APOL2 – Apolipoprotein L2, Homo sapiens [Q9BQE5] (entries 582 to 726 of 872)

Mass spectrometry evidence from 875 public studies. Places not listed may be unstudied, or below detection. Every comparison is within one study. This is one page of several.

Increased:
NS1 G184R vs NS1 G184 virus (dsRNA-binding mutant, F103/M106 background) — human A549 cells — 5.3× (n=6)
IFNα (500 U/ml, 16 h) vs no IFNα, in V5-EGFP expressing cells — human A549 cells expressing doxycycline-induced V5-tagged proteins — 3× (n=3)
interferon alpha (500 U/mL, 16 h) vs untreated, in eGFP-expressing cells — human A549 cells with doxycycline-induced expression of a V5-tagged protein — 2.9× (n=3)
dexamethasone (1 µM, 48 h) vs untreated — human A549 lung adenocarcinoma cells — 3.9× (n=4)
influenza A virus infection (18 h) vs mock — human A549 cells — 2.5× (n=3)
cisplatin vs dimethylformamide vehicle — human A549 lung carcinoma cells — 1.6× (n=5)
wild-type IFN-beta 10x vs mock — human A549 lung epithelial cells carrying an ISG15-promoter Renilla reporter (AIR cells) — 4.1× (n=3)
IFN-beta deltaS13 1x vs mock — human A549 lung epithelial cells carrying an ISG15-promoter Renilla reporter (AIR cells) — 3.1× (n=3)
IFN-beta deltaS13 10x vs mock — human A549 lung epithelial cells carrying an ISG15-promoter Renilla reporter (AIR cells) — 10× (n=3)
PRDX6 knockdown vs control siRNA — human A549 lung carcinoma cells — 13× (n=3)
DZNep vs vehicle, SARS-CoV infected — human A549-ACE2 cells — 1.5× (n=4)
DZNep vs vehicle, SARS-CoV-2 infected — human A549-ACE2 cells — 1.6× (n=4)
nsp15 H235A EndoU mutant vs wild-type SARS-CoV-2 (48 h) — human stem cell-derived lung alveolar type II epithelial cells — 3× (n=3)
nsp15 H235A EndoU mutant vs wild-type SARS-CoV-2 (72 h) — human stem cell-derived lung alveolar type II epithelial cells — 5.6× (n=3)
nsp15 K290A EndoU mutant vs wild-type SARS-CoV-2 (72 h) — human stem cell-derived lung alveolar type II epithelial cells — 7.1× (n=3)
TGS1 knockdown vs control shRNA — human acute myeloid leukaemia cells — 1.7× (n=3)
interferon gamma vs untreated — cultured human aortic endothelial cells — 9× (n=2)
Crohn's disease affected area vs control — ascending colon biopsies from pediatric patients — 4.5× (n=32)
ulcerative colitis affected area vs control — ascending colon biopsies from pediatric patients — 5.9× (n=30)
Crohn's disease affected area vs non-affected area — ascending colon biopsies from pediatric patients — 2.9× (n=32)
osteogenic induction for 14 days vs growth medium (day 0), mock control cells — human ASC/TERT1 adipose-derived mesenchymal stem cells carrying an empty vector — 4× (n=3)
osteogenic induction for 14 days vs growth medium (day 0), control shRNA cells — human ASC/TERT1 adipose-derived mesenchymal stem cells carrying a control shRNA vector — 3.5× (n=3)
EBV infection (2 days) vs uninfected — primary B cells isolated from human peripheral blood and cultured — 2× (n=3)
EBV infection (4 days) vs uninfected — primary B cells isolated from human peripheral blood and cultured — 3.5× (n=3)
EBV infection (7 days) vs uninfected — primary B cells isolated from human peripheral blood and cultured — 3.9× (n=3)
EBV infection (14 days) vs uninfected — primary B cells isolated from human peripheral blood and cultured — 4.6× (n=3)
EBV infection (28 days) vs uninfected — primary B cells isolated from human peripheral blood and cultured — 5.5× (n=3)
interferon gamma vs untreated — human blood outgrowth endothelial cells grown in culture — 6× (n=3)
adipogenic differentiation (14 days) vs undifferentiated — human bone marrow-derived mesenchymal stromal cells expanded in culture — 2.9× (n=5)
interferon gamma vs untreated — cultured human brain endothelial cells — 12× (n=3)
poly(I:C) vs untreated, before inhaled budesonide treatment — primary bronchial epithelial cells from patients with asthma, expanded in culture — 3.5× (n=9)
BT-549 triple-negative breast cancer cells vs non-tumorigenic MCF-10A cells — human BT-549 breast cancer cells vs human MCF-10A breast epithelial cells — 5.1× (n=9)
TNFa-mix vs untreated — human Caco-2 cells — 64× (n=6)
interferon gamma vs untreated — cultured human cardiac endothelial cells — 7× (n=3)
hESC-macrophage engraftment vs no macrophages, day 3 — engineered cardiac microtissues from human embryonic stem cell-derived cardiomyocytes and fibroblasts — 1.8× (n=7)
hESC-macrophage engraftment vs no macrophages, day 14 — engineered cardiac microtissues from human embryonic stem cell-derived cardiomyocytes and fibroblasts — 1.6× (n=9)
48 h after BCR stimulation vs before stimulation — primary chronic lymphocytic leukemia B cells from peripheral blood of patients, cultured ex vivo — 5.4× (n=6)
96 h after BCR stimulation vs before stimulation — primary chronic lymphocytic leukemia B cells from peripheral blood of patients, cultured ex vivo — 4.6× (n=6)
inflamed Crohn's disease vs non-IBD control — colon mucosa from surgical resections of humans — 2.3× (n=8)
differentiated cells vs stem cells — differentiated epithelial cells of human colon organoids grown in vitro vs stem cells of human colon organoids grown in vitro — 2× (n=3)
interferon gamma (600 ng/ml, 48 h) vs DMSO vehicle control — colorectal cancer patient-derived organoid cells expanded in culture — 23× (n=3)
covalent PIN1 inhibitor CL41 vs DMSO — cultured human cells — 2× (n=2)
covalent PIN1 inhibitor CL71 vs DMSO — cultured human cells — 1.7× (n=2)
covalent PIN1 inhibitor CL74 vs DMSO — cultured human cells — 1.4× (n=2)
Torin plus ATR inhibitor vs Torin alone — cultured human cells (FamC set) — 1.3× (n=4)
STM METTL3 inhibitor vs DMSO — cultured human cells — 1.7× (n=4)
rosiglitazone vs solvent control — adipocytes differentiated in culture from stromal vascular fraction cells of human subcutaneous adipose tissue — 1.6× (n=7)
DRESS vs healthy skin — pan-cytokeratin-positive keratinocytes laser-microdissected from FFPE skin biopsies of people — 3.7× (n=5)
toxic epidermal necrolysis vs healthy skin — pan-cytokeratin-positive keratinocytes laser-microdissected from FFPE skin biopsies of people — 7.3× (n=5)
Sendai virus infection vs uninfected — subcellular fractions of human fibroblast cells — 1.5× (n=3)
Sendai virus (6 h) vs uninfected — human fibroblast cells — 1.8× (n=2)
Sendai virus (8 h) vs uninfected — human fibroblast cells — 2.8× (n=2)
HSV-1 infection 36 h vs 0 h — human gingival fibroblasts cultured in vitro — 2.4× (n=3)
HSV-1 infection 48 h vs 0 h — human gingival fibroblasts cultured in vitro — 2.2× (n=3)
HSV-1 infection 72 h vs 0 h — human gingival fibroblasts cultured in vitro — 2.3× (n=3)
YRDC knockdown vs control knockdown, both in high threonine medium — human GSC456 glioblastoma stem cells — 1.9× (n=4)
hydrocortisone (2.75 µM, 48 h) vs vehicle — human H1944 lung adenocarcinoma cells grown after hormone deprivation — 1.6× (n=3)
IL-1β vs vehicle control — human HaCaT keratinocyte cell pellets — 2.1× (n=5)
USP18 knockout vs wild type, both treated with IFN — human HAP1 cells — 3.6× (n=3)
IFNα2a vs untreated, in USP18 knockout — human HAP1 cells — quantified only in KO + IFN (n=3)
IFNγ vs untreated — human HAP1 wild-type cells — 5.8× (n=3)
IFNγ vs untreated, in TAP2 knockout cells — human HAP1 TAP2 knockout cells — 4× (n=3)
gefitinib-resistant HCC827/GR vs parental HCC827 — human HCC827 lung adenocarcinoma cells — 2.2× (n=3)
BRG1 knockout after 8 months vs early time point — human HCT116 colorectal cancer cells — 1.5× (n=2)
E326K GCase overexpression vs empty vector — human Flp-In T-REx HEK293 cells inducibly expressing V5-FLAG-tagged GCase or empty vector — 1.4× (n=2)
L444P GCase overexpression vs empty vector — human Flp-In T-REx HEK293 cells inducibly expressing V5-FLAG-tagged GCase or empty vector — 1.3× (n=2)
GTPBP8 knockout vs wild type — mitochondria isolated from human HEK293 cells — 2.1× (n=3)
chronic heat stress 39 °C for 1 day vs 37 °C, wild type — human HEK293T cells — 1.6× (n=3)
chronic heat stress 39 °C for 4 days vs 37 °C, wild type — human HEK293T cells — 2.9× (n=3)
chronic heat stress 39 °C for 4 days vs 37 °C, Hsp90α knockout — human HEK293T cells — 2.7× (n=3)
chronic heat stress 39 °C for 4 days vs 37 °C, Hsp90β knockout — human HEK293T cells — 1.6× (n=3)
HCMV infection (48 h) vs mock, in wild-type cells — human HFF-1 foreskin fibroblasts — 3.9× (n=4)
HCMV infection (72 h) vs mock, in wild-type cells — human HFF-1 foreskin fibroblasts — 2.8× (n=4)
HCMV infection (48 h) vs mock, in ZAP knockout cells — human HFF-1 foreskin fibroblasts — 3.8× (n=4)
HCMV infection (72 h) vs mock, in ZAP knockout cells — human HFF-1 foreskin fibroblasts — 2.9× (n=4)
heat-inactivated MVA (18 h) vs mock-infected — human HFFF-TERT telomerase-immortalised foreskin fibroblasts — 4.6× (n=2)
miR-940 overexpression vs control pre-miR transfection — human HT-1080 fibrosarcoma cells — 1.6× (n=4)
elesclomol with CuCl2 vs vehicle (DMSO) — human HT-1080 fibrosarcoma cells — 1.5× (n=3)
ionizing radiation-induced senescence vs proliferating cells — human hTERT RPE-1 retinal pigment epithelial cells — 4.1× (n=4)
Zika virus infection vs mock, in empty-vector control cells — human Huh7.5 hepatoma cells transduced with lentivirus — 2.6× (n=4)
dengue virus 2 infection vs mock, in empty-vector control cells — human Huh7.5 hepatoma cells transduced with lentivirus — 2.6× (n=5)
interferon gamma vs untreated — cultured human umbilical vein endothelial cells — 12× (n=3)
replicative senescent vs proliferative — NP-40-insoluble fraction of human IMR90 lung fibroblasts — 1.6× (n=4)
replicative senescent vs proliferative, both ATP-supplemented — NP-40-insoluble fraction of human IMR90 lung fibroblasts — 1.8× (n=4)
replicative senescent vs proliferative — NP-40-soluble fraction of human IMR90 lung fibroblasts — 1.8× (n=4)
replicative senescent vs proliferative, both ATP-supplemented — NP-40-soluble fraction of human IMR90 lung fibroblasts — 1.8× (n=4)
replicative senescent vs proliferative — total lysate of human IMR90 lung fibroblasts — 1.7× (n=4)
serum starvation (0.01% FBS, 1 day) vs complete medium — proliferative early-passage human IMR90 lung fibroblasts — 1.6× (n=3)
replicative senescence vs proliferative cells — human IMR90 lung fibroblasts — 1.6× (n=4)
replicative senescence vs proliferative — human IMR90 lung fibroblasts — 1.7× (n=4)
replicative senescence vs proliferative, both treated with 8 uM Bortezomib for 4 h — human IMR90 lung fibroblasts — 1.6× (n=4)
induced hepatocytes vs iPSCs, both control — induced hepatocytes differentiated from human iPSCs in culture vs human induced pluripotent stem cells — quantified only in iHep control (n=5)
Crohn's disease vs healthy control — intestinal biopsies (ileum or colon) from newly diagnosed, treatment-naive patients and healthy controls — 3.1× (n=67)
TNFα and IL-1β stimulation (14 days) vs unstimulated — small extracellular vesicles from the supernatant of human iPSC-derived astrocytes — 3.2× (n=5)
day 60 vs day 5 of maturation, wild type — human iPSC-derived cardiomyocytes — 28× (n=3)
iPSC-derived endothelial cells (day 21) vs undifferentiated iPSCs — human iPSC-derived endothelial cells vs human induced pluripotent stem cells — 2.8× (n=3)
day 17 of differentiation vs day 0 — human induced pluripotent stem cells differentiated into keratinocytes in culture — 2.8× (n=5)
IFNγ plus LPS (48 h) vs untreated — macrophages differentiated from human induced pluripotent stem cells — 4.3× (n=3)
IFNγ plus LPS vs IL-4 (48 h) — macrophages differentiated from human induced pluripotent stem cells — 3.4× (n=3)
day 21 of differentiation vs day 0 iPSCs — human Ff-I01 iPSCs differentiated into hepatocyte-like cells in 2D culture — 3× (n=3)
basal-out suspension culture vs Matrigel culture, both in differentiation medium for 6 days — human jejunal enteroids derived from adult stem cells — 5× (n=4)
apical-out suspension culture vs Matrigel culture, both in differentiation medium for 6 days — human jejunal enteroids derived from adult stem cells — 8.5× (n=4)
CTL019 CAR-T cells (3 days) vs no CAR-T cells, non-targeting control — human JeKo-1 mantle cell lymphoma cells with CRISPR activation — quantified only in control + CAR-T (n=3)
ATP6V1E1 knockdown vs non-targeting control — lysosomes isolated by Lyso-IP from human K562 CRISPRi cells (total lysosomal extract) — 1.5× (n=3)
interferon gamma vs untreated — cultured human kidney endothelial cells — 7.5× (n=3)
aortic valve stenosis vs mitral valve regurgitation — left ventricular myocardial tissue of human adults — 1.5× (n=17)
severe alcohol-related hepatitis vs alcohol-related cirrhosis — RIPA-insoluble protein fraction of human liver tissue — 2.5× (n=11)
interferon gamma vs untreated — cultured human liver endothelial cells — 6.5× (n=3)
10 nM R1881 vs ethanol vehicle — human LNCaP cells grown in charcoal-stripped serum medium — 1.6× (n=3)
CL1-5 cell line vs CL1-0 cell line — membrane proteins from human lung adenocarcinoma cell lines — 3× (n=3)
interferon gamma vs untreated — cultured human lung endothelial cells — 5.9× (n=3)
classical Hodgkin lymphoma cells vs germinal centre B cells — laser-microdissected cells from FFPE lymph node tissue of a patient with composite lymphoma — 2.5× (n=4, technical repeats)
classical Hodgkin lymphoma cells vs small lymphocytic lymphoma cells — laser-microdissected cells from FFPE lymph node tissue of a patient with composite lymphoma — 3.3× (n=4, technical repeats)
M1 macrophages vs monocytes — monocyte-derived myeloid cells from healthy human blood donors vs monocytes from healthy human blood donors — 27× (n=3)
M2 macrophages vs monocytes — monocyte-derived myeloid cells from healthy human blood donors vs monocytes from healthy human blood donors — 12× (n=3)
TGF-β1 (10 days) vs untreated — human MCF10A cells — 2.5× (n=2)
CDS2 knockout vs control sgRNA — human MCF7 breast cancer cells — 2.1× (n=4)
IFNγ (250 U/ml, 48 h) vs untreated — human MD55A3 melanoma cells — 6.1× (n=2)
palbociclib (7 days) vs DMSO, in serum-containing medium — human MDA-MB-231 breast cancer cells — 3.2× (n=2)
palbociclib (7 days) vs DMSO, serum-free medium for the last 24 h — human MDA-MB-231 breast cancer cells — 2.6× (n=3)
formalin-fixed paraffin-embedded vs fresh frozen preservation — WHO grade I meningioma tumour tissue from patients — 1.8× (n=8)
interferon gamma (M1 polarisation) vs M-CSF-only control — surface proteins of human monocyte-derived macrophages differentiated in culture from CD14+ blood monocytes — 9.9× (n=2)
interleukin-4 (M2a polarisation) vs M-CSF-only control — surface proteins of human monocyte-derived macrophages differentiated in culture from CD14+ blood monocytes — 4.8× (n=2)
M1 polarization (LPS + IFN-gamma) vs M2 polarization (IL-4 + IL-13) — in vitro polarized macrophages derived from blood monocytes of healthy donors — 2.7× (n=3)
IGF1 supplementation vs none, day 7 of differentiation — primary human myotubes differentiated in culture from skeletal muscle myoblasts in serum-free medium — 2.8× (n=4)
IGF1 supplementation vs none, day 8 of differentiation — primary human myotubes differentiated in culture from skeletal muscle myoblasts in serum-free medium — 3.3× (n=4)
day 10 vs day 1 of differentiation, with IGF1 — primary human myotubes differentiated in culture from skeletal muscle myoblasts in serum-free medium — 1.7× (n=4)
SARS-CoV-2 infection (72 h) vs mock infection — primary human nasal epithelial cells differentiated at air-liquid interface — 1.4× (n=6)
IFN-γ (24 h) vs no IFN-γ, both with negative control siRNA — human NCI-H1944 lung adenocarcinoma cells — 2.2× (n=3)
IFN-γ (48 h) vs no IFN-γ, both with negative control siRNA — human NCI-H1944 lung adenocarcinoma cells — 2.4× (n=3)
IFN-γ (24 h) vs no IFN-γ, both with PTP4A1 siRNA — human NCI-H1944 lung adenocarcinoma cells — 2.5× (n=3)
IFN-γ (48 h) vs no IFN-γ, both with PTP4A1 siRNA — human NCI-H1944 lung adenocarcinoma cells — 2.6× (n=3)
radioresistant OE33R vs parental radiosensitive OE33P — human OE33 oesophageal adenocarcinoma cells — 1.7× (n=4)
MEK inhibitor (72 h) vs DMSO — human high-grade serous ovarian cancer cells — 2.3× (n=3)
acinar cell carcinoma vs normal — formalin-fixed paraffin-embedded pancreas tissue from people — 2.4× (n=9)
pancreatic ductal adenocarcinoma vs normal — formalin-fixed paraffin-embedded pancreas tissue from people — 6.4× (n=9)
sotorasib (3 days) vs DMSO — human pancreatic ductal adenocarcinoma cells — 2.5× (n=3)
sotorasib (5 days) vs DMSO — human pancreatic ductal adenocarcinoma cells — 3.2× (n=3)
JWJ-01-306 (5 days) vs DMSO — human pancreatic ductal adenocarcinoma cells — 2.2× (n=3)
500 nM brequinar (7 days) vs DMSO — human PaTu-8902 pancreatic cancer cells — 1.4× (n=3)
day 8 vs day 0 of neuronal induction, 2D culture — human ReNcell neural stem cells differentiated into neurons — 1.8× (n=2)
day 18 vs day 0 of neuronal induction, 2D culture — human ReNcell neural stem cells differentiated into neurons — 1.9× (n=2)
day 8 vs day 0 of neuronal induction, 3D culture — human ReNcell neural stem cells differentiated into neurons — 1.4× (n=2)
day 18 vs day 0 of neuronal induction, 3D culture — human ReNcell neural stem cells differentiated into neurons — 1.5× (n=2)
miR-143 mimic vs scrambled control miRNA — primary human retinal endothelial cells — 1.6× (n=4)